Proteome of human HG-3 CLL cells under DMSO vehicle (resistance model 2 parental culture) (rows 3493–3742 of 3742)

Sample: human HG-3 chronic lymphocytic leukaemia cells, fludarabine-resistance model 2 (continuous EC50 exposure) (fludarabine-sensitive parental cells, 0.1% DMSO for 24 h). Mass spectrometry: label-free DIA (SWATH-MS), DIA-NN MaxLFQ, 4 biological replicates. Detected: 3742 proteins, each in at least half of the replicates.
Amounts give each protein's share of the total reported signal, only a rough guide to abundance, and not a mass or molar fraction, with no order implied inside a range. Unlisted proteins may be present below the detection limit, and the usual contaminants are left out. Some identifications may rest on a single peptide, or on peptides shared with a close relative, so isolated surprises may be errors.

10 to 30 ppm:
symbol	protein id	protein name
ACTR1B	P42025	Beta-centractin
AK4	P27144	Adenylate kinase 4, mitochondrial
AP4S1	Q9Y587	AP-4 complex subunit sigma-1
BLOC1S4	Q9NUP1	Biogenesis of lysosome-related organelles complex 1 subunit 4
BRAP	Q7Z569	BRCA1-associated protein
BTLA	Q7Z6A9	B- and T-lymphocyte attenuator
CALU	O43852	Calumenin
CDK6	Q00534	Cyclin-dependent kinase 6
CIB1	Q99828	Calcium and integrin-binding protein 1
COG2	Q14746	Conserved oligomeric Golgi complex subunit 2
COG8	Q96MW5	Conserved oligomeric Golgi complex subunit 8
DAPP1	Q9UN19	Dual adapter for phosphotyrosine and 3-phosphotyrosine and 3-phosphoinositide
DNMBP	Q6XZF7	Dynamin-binding protein
FASTKD2	Q9NYY8	FAST kinase domain-containing protein 2, mitochondrial
FBXO46	Q6PJ61	F-box only protein 46
HAUS1	Q96CS2	HAUS augmin-like complex subunit 1
INF2	Q27J81	Inverted formin-2
INPP1	P49441	Inositol polyphosphate 1-phosphatase
INPP5F	Q9Y2H2	Phosphatidylinositide phosphatase SAC2
KDM3B	Q7LBC6	Lysine-specific demethylase 3B
LYN	P07948	Tyrosine-protein kinase Lyn
MAP3K7	O43318	Mitogen-activated protein kinase kinase kinase 7
MED19	A0JLT2	Mediator of RNA polymerase II transcription subunit 19
MICOS13	Q5XKP0	MICOS complex subunit MIC13
MSMO1	Q15800	Methylsterol monooxygenase 1
NT5C2	P49902	Cytosolic purine 5'-nucleotidase
OGFOD3	Q6PK18	2-oxoglutarate and iron-dependent oxygenase domain-containing protein 3
PDLIM7	Q9NR12	PDZ and LIM domain protein 7
PIP4K2B	P78356	Phosphatidylinositol 5-phosphate 4-kinase type-2 beta
RAP2A	P10114	Ras-related protein Rap-2a
RIPK1	Q13546	Receptor-interacting serine/threonine-protein kinase 1
SELENOO	Q9BVL4	Protein adenylyltransferase SelO, mitochondrial
SLFN5	Q08AF3	Schlafen family member 5
SNAPIN	O95295	SNARE-associated protein Snapin
SNTB1	Q13884	Beta-1-syntrophin
STK11IP	Q8N1F8	Serine/threonine-protein kinase 11-interacting protein
TBC1D1	Q86TI0	TBC1 domain family member 1
TOR1A	O14656	Torsin-1A
TTC5	Q8N0Z6	Tetratricopeptide repeat protein 5
TTI2	Q6NXR4	TELO2-interacting protein 2
ZMYM4	Q5VZL5	Zinc finger MYM-type protein 4
ZNF511	Q8NB15	Zinc finger protein 511
ZZEF1	O43149	Zinc finger ZZ-type and EF-hand domain-containing protein 1

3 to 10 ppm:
gene name	accession	protein name
AAK1	Q2M2I8	AP2-associated protein kinase 1
AFG2B	Q9BVQ7	ATPase family gene 2 protein homolog B
AGAP3	Q96P47	Arf-GAP with GTPase, ANK repeat and PH domain-containing protein 3
AGFG1	P52594	Arf-GAP domain and FG repeat-containing protein 1
AGTPBP1	Q9UPW5	Cytosolic carboxypeptidase 1
ANKLE2	Q86XL3	Ankyrin repeat and LEM domain-containing protein 2
AP5B1	Q2VPB7	AP-5 complex subunit beta-1
APAF1	O14727	Apoptotic protease-activating factor 1
ARHGAP10	A1A4S6	Rho GTPase-activating protein 10
ATP6AP2	O75787	Renin receptor
ATRX	P46100	Transcriptional regulator ATRX
BCL2L13	Q9BXK5	Bcl-2-like protein 13
BLNK	Q8WV28	B-cell linker protein
BORCS5	Q969J3	BLOC-1-related complex subunit 5
C19orf12	Q9NSK7	Protein C19orf12
C1orf50	Q9BV19	Uncharacterized protein C1orf50
C5orf22	Q49AR2	UPF0489 protein C5orf22
CAMK4	Q16566	Calcium/calmodulin-dependent protein kinase type IV
CCDC93	Q567U6	Coiled-coil domain-containing protein 93
CD22	P20273	B-cell receptor CD22
CEACAM1	P13688	Cell adhesion molecule CEACAM1
CETN3	O15182	Centrin-3
CLIP1	P30622	CAP-Gly domain-containing linker protein 1
CMIP	Q8IY22	C-Maf-inducing protein
COMMD10	Q9Y6G5	COMM domain-containing protein 10
COPS7A	Q9UBW8	COP9 signalosome complex subunit 7a
CPT1A	P50416	Carnitine O-palmitoyltransferase 1, liver isoform
CRADD	P78560	Death domain-containing protein CRADD
CUL4A	Q13619	Cullin-4A
CUTC	Q9NTM9	Copper homeostasis protein cutC homolog
CYB5R1	Q9UHQ9	NADH-cytochrome b5 reductase 1
DAAM1	Q9Y4D1	Disheveled-associated activator of morphogenesis 1
DAXX	Q9UER7	Death domain-associated protein 6
DBN1	Q16643	Drebrin
DCAF8	Q5TAQ9	DDB1- and CUL4-associated factor 8
DDX52	Q9Y2R4	Probable ATP-dependent RNA helicase DDX52
DGKA	P23743	Diacylglycerol kinase alpha
DHRS7B	Q6IAN0	Dehydrogenase/reductase SDR family member 7B
DOK1	Q99704	Docking protein 1
EIF1	P41567	Eukaryotic translation initiation factor 1
ELMO2	Q96JJ3	Engulfment and cell motility protein 2
EMSY	Q7Z589	BRCA2-interacting transcriptional repressor EMSY
EXOC6	Q8TAG9	Exocyst complex component 6
EYA3	Q99504	Protein phosphatase EYA3
EZH2	Q15910	Histone-lysine N-methyltransferase EZH2
FAM111A	Q96PZ2	Serine protease FAM111A
GBP2	P32456	Guanylate-binding protein 2
GIT1	Q9Y2X7	ARF GTPase-activating protein GIT1
GLIPR1	P48060	Glioma pathogenesis-related protein 1
GNPDA1	P46926	Glucosamine-6-phosphate deaminase 1
GSTZ1	O43708	Maleylacetoacetate isomerase
GUK1	Q16774	Guanylate kinase
H1-2	P16403	Histone H1.2
H6PD	O95479	GDH/6PGL endoplasmic bifunctional protein
HDHD2	Q9H0R4	Haloacid dehalogenase-like hydrolase domain-containing protein 2
HELZ	P42694	Probable helicase with zinc finger domain
HPS3	Q969F9	BLOC-2 complex member HPS3
HPS6	Q86YV9	BLOC-2 complex member HPS6
IL18R1	Q13478	Interleukin-18 receptor 1
IPO13	O94829	Importin-13
ITPR3	Q14573	Inositol 1,4,5-trisphosphate-gated calcium channel ITPR3
JMJD6	Q6NYC1	Bifunctional arginine demethylase and lysyl-hydroxylase JMJD6
KAT7	O95251	Histone acetyltransferase KAT7
KAT8	Q9H7Z6	Histone acetyltransferase KAT8
KCTD10	Q9H3F6	BTB/POZ domain-containing adapter for CUL3-mediated RhoA degradation protein 3
KDM5A	P29375	Lysine-specific demethylase 5A
KIAA2013	Q8IYS2	Uncharacterized protein KIAA2013
KIFBP	Q96EK5	KIF-binding protein
LONP2	Q86WA8	Lon protease homolog 2, peroxisomal
LRCH4	O75427	Leucine-rich repeat and calponin homology domain-containing protein 4
LYRM7	Q5U5X0	Complex III assembly factor LYRM7
MAP3K4	Q9Y6R4	Mitogen-activated protein kinase kinase kinase 4
MAPK13	O15264	Mitogen-activated protein kinase 13
MARF1	Q9Y4F3	Meiosis regulator and mRNA stability factor 1
MARS2	Q96GW9	Methionine--tRNA ligase, mitochondrial
MED6	O75586	Mediator of RNA polymerase II transcription subunit 6
MGST3	O14880	Glutathione S-transferase 3, mitochondrial
MICALL1	Q8N3F8	MICAL-like protein 1
MMAB	Q96EY8	Corrinoid adenosyltransferase MMAB
MOSPD2	Q8NHP6	Motile sperm domain-containing protein 2
MRPL10	Q7Z7H8	Large ribosomal subunit protein uL10m
MRPS11	P82912	Small ribosomal subunit protein uS11m
MRPS26	Q9BYN8	Small ribosomal subunit protein mS26
MTCH2	Q9Y6C9	Mitochondrial carrier homolog 2
MTMR12	Q9C0I1	Myotubularin-related protein 12
NCK2	O43639	Cytoplasmic protein NCK2
NCOR2	Q9Y618	Nuclear receptor corepressor 2
NDUFA7	O95182	NADH dehydrogenase [ubiquinone] 1 alpha subcomplex subunit 7
NEDD1	Q8NHV4	Protein NEDD1
NFATC2IP	Q8NCF5	NFATC2-interacting protein
NOL9	Q5SY16	Polynucleotide 5'-hydroxyl-kinase NOL9
NPRL3	Q12980	GATOR1 complex protein NPRL3
NR2C2	P49116	Nuclear receptor subfamily 2 group C member 2
NSL1	Q96IY1	Kinetochore-associated protein NSL1 homolog
NSMAF	Q92636	Protein FAN
NSMCE4A	Q9NXX6	Non-structural maintenance of chromosomes element 4 homolog A
NTMT1	Q9BV86	N-terminal Xaa-Pro-Lys N-methyltransferase 1
OPTN	Q96CV9	Optineurin
OTUD4	Q01804	OTU domain-containing protein 4
PARP10	Q53GL7	Protein mono-ADP-ribosyltransferase PARP10
PASK	Q96RG2	PAS domain-containing serine/threonine-protein kinase
PCID2	Q5JVF3	PCI domain-containing protein 2
PDE4DIP	Q5VU43	Myomegalin
PGGHG	Q32M88	Protein-glucosylgalactosylhydroxylysine glucosidase
PIAS4	Q8N2W9	E3 SUMO-protein ligase PIAS4
PIGU	Q9H490	GPI-anchor transamidase component PIGU
PIN4	Q9Y237	Peptidyl-prolyl cis-trans isomerase NIMA-interacting 4
PLCB3	Q01970	1-phosphatidylinositol 4,5-bisphosphate phosphodiesterase beta-3
PLEKHF1	Q96S99	Pleckstrin homology domain-containing family F member 1
PLS1	Q14651	Plastin-1
PNISR	Q8TF01	Arginine/serine-rich protein PNISR
POGLUT1	Q8NBL1	Protein O-glucosyltransferase 1
PPFIBP2	Q8ND30	Liprin-beta-2
PRCC	Q92733	Proline-rich protein PRCC
PRDM10	Q9NQV6	PR domain zinc finger protein 10
PRORP	O15091	Mitochondrial ribonuclease P catalytic subunit
PRR12	Q9ULL5	Proline-rich protein 12
PRXL2B	Q8TBF2	Prostamide/prostaglandin F synthase
PTPN9	P43378	Tyrosine-protein phosphatase non-receptor type 9
PTRHD1	Q6GMV3	Putative peptidyl-tRNA hydrolase PTRHD1
QSOX2	Q6ZRP7	Sulfhydryl oxidase 2
RAB4B	P61018	Ras-related protein Rab-4B
RAF1	P04049	RAF proto-oncogene serine/threonine-protein kinase
RASA3	Q14644	Ras GTPase-activating protein 3
RB1	P06400	Retinoblastoma-associated protein
RDH14	Q9HBH5	Retinol dehydrogenase 14
RFC1	P35251	Replication factor C subunit 1
RFX1	P22670	MHC class II regulatory factor RFX1
RNF214	Q8ND24	RING finger protein 214
RNF31	Q96EP0	E3 ubiquitin-protein ligase RNF31
RPP40	O75818	Ribonuclease P protein subunit p40
RPS4Y1	P22090	Small ribosomal subunit protein eS4, Y isoform 1
SCAF8	Q9UPN6	SR-related and CTD-associated factor 8
SCYL3	Q8IZE3	Protein-associating with the carboxyl-terminal domain of ezrin
SEC62	Q99442	Translocation protein SEC62
SGPP1	Q9BX95	Sphingosine-1-phosphate phosphatase 1
SIRT3	Q9NTG7	NAD-dependent protein deacetylase sirtuin-3, mitochondrial
SLC29A1	Q99808	Equilibrative nucleoside transporter 1
SLC44A1	Q8WWI5	Choline transporter-like protein 1
SLFN11	Q7Z7L1	Schlafen family member 11
SMARCAL1	Q9NZC9	SWI/SNF-related matrix-associated actin-dependent regulator of chromatin subfamily A-like protein 1
SRP19	P09132	Signal recognition particle 19 kDa protein
SS18	Q15532	Protein SSXT
SSH1	Q8WYL5	Protein phosphatase Slingshot homolog 1
STARD10	Q9Y365	START domain-containing protein 10
STX16	O14662	Syntaxin-16
TATDN3	Q17R31	Deoxyribonuclease TATDN3
TBL2	Q9Y4P3	Transducin beta-like protein 2
TCF20	Q9UGU0	Transcription factor 20
TENT2	Q6PIY7	Poly(A) RNA polymerase GLD2
TONSL	Q96HA7	Tonsoku-like protein
TPM3	P06753	Tropomyosin alpha-3 chain
TRAPPC1	Q9Y5R8	Trafficking protein particle complex subunit 1
TRPT1	Q86TN4	tRNA 2'-phosphotransferase 1
TSC2	P49815	Tuberin
TSEN34	Q9BSV6	tRNA-splicing endonuclease subunit Sen34
TSN	Q15631	Translin
TTC9C	Q8N5M4	Tetratricopeptide repeat protein 9C
UBQLN4	Q9NRR5	Ubiquilin-4
UNK	Q9C0B0	RING finger protein unkempt homolog
UQCRFS1	P47985	Cytochrome b-c1 complex subunit Rieske, mitochondrial
USP19	O94966	Ubiquitin carboxyl-terminal hydrolase 19
VAC14	Q08AM6	Protein VAC14 homolog
VPS13A	Q96RL7	Intermembrane lipid transfer protein VPS13A
VPS45	Q9NRW7	Vacuolar protein sorting-associated protein 45
VPS53	Q5VIR6	Vacuolar protein sorting-associated protein 53 homolog
WDR47	O94967	WD repeat-containing protein 47
XIAP	P98170	E3 ubiquitin-protein ligase XIAP
XPO6	Q96QU8	Exportin-6
ZDHHC5	Q9C0B5	Palmitoyltransferase ZDHHC5
ZNF217	O75362	Zinc finger protein 217
ZNF687	Q8N1G0	Zinc finger protein 687

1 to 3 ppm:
gene	accession	protein
ADAM8	P78325	Disintegrin and metalloproteinase domain-containing protein 8
ASB3	Q9Y575	Ankyrin repeat and SOCS box protein 3
CENPV	Q7Z7K6	Centromere protein V
EXOSC3	Q9NQT5	Exosome complex component RRP40
FRMD8	Q9BZ67	FERM domain-containing protein 8
INTS5	Q6P9B9	Integrator complex subunit 5
MCRS1	Q96EZ8	Microspherule protein 1
MED4	Q9NPJ6	Mediator of RNA polymerase II transcription subunit 4
MKLN1	Q9UL63	Muskelin
MMS22L	Q6ZRQ5	Protein MMS22-like
MON1B	Q7L1V2	Vacuolar fusion protein MON1 homolog B
MTG1	Q9BT17	Mitochondrial ribosome-associated GTPase 1
NCKIPSD	Q9NZQ3	NCK-interacting protein with SH3 domain
NSRP1	Q9H0G5	Nuclear speckle splicing regulatory protein 1
PEX6	Q13608	Peroxisomal ATPase PEX6
PIK3C2A	O00443	Phosphatidylinositol 4-phosphate 3-kinase C2 domain-containing subunit alpha
POGLUT3	Q7Z4H8	Protein O-glucosyltransferase 3
PTCD1	O75127	Pentatricopeptide repeat-containing protein 1, mitochondrial
PYCR3	Q53H96	Pyrroline-5-carboxylate reductase 3
RPF2	Q9H7B2	Ribosome production factor 2 homolog
SCRN3	Q0VDG4	Secernin-3
SLC16A1	P53985	Monocarboxylate transporter 1
TBC1D9B	Q66K14	TBC1 domain family member 9B
TDRD7	Q8NHU6	Tudor domain-containing protein 7
TPP1	O14773	Tripeptidyl-peptidase 1
TTI1	O43156	TELO2-interacting protein 1 homolog
UBXN2A	P68543	UBX domain-containing protein 2A
ULK3	Q6PHR2	Serine/threonine-protein kinase ULK3
WAPL	Q7Z5K2	Wings apart-like protein homolog

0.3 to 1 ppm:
gene	protein id	name
DDX10	Q13206	Probable ATP-dependent RNA helicase DDX10
GTF3C2	Q8WUA4	General transcription factor 3C polypeptide 2
PLEKHO1	Q53GL0	Pleckstrin homology domain-containing family O member 1
RALGAPB	Q86X10	Ral GTPase-activating protein subunit beta
SIDT2	Q8NBJ9	SID1 transmembrane family member 2
TENT4B	Q8NDF8	Terminal nucleotidyltransferase 4B